**Macaca fascicularis Poly [ADP-ribose] polymerase (PARP1)**

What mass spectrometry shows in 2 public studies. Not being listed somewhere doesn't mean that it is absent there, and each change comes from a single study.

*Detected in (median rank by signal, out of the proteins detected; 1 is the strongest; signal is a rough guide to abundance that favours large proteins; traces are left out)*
cerebral cortex [no. 880 of 5300 (1 study)]
spinal cord [no. 890 of 5200 (1 study)]
liver [no. 2000 of 4300 (1 study)]